== Plasmodium falciparum PF3D7_0514900 Uncharacterized protein ==

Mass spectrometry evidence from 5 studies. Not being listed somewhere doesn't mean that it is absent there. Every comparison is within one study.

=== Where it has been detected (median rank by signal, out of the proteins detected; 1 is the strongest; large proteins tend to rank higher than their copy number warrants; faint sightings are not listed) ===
- cultured cells (Plasmodium falciparum with Homo sapiens) [#840 of 2500 (1 study)]
- gametocytes [#1700 of 4300 (1 study)]
- cultured cells [#1700 of 3800 (2 studies, 1300 to 2100)]
- asexual blood stage (Plasmodium falciparum with Homo sapiens) [#2900 of 5900 (1 study)]

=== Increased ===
- GID2 knockout vs wild type, in Plasmodium falciparum parasites in cultured human red blood cells, whole cell lysate: 1.6x (n=5)

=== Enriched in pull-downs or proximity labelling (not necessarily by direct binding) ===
- BDP1-GFP pull-down vs control beads, in GFP-trap pull-downs from nuclear extract of mixed-stage asexual Plasmodium falciparum 3D7 parasites: 3.3x (n=4)
- TAF1/BDP5-GFP pull-down vs control beads, in GFP-trap pull-downs from nuclear extract of mixed-stage asexual Plasmodium falciparum 3D7 parasites: 6.1x (n=4)
- PF3D7_1225200-GFP pull-down vs control beads, in GFP-trap pull-downs from nuclear extract of mixed-stage asexual Plasmodium falciparum 3D7 parasites: 5.6x (n=4)
- BDP2-HA pull-down vs control beads, in anti-HA pull-downs from nuclear extract of mixed-stage asexual Plasmodium falciparum 3D7 parasites: 4.4x (n=4)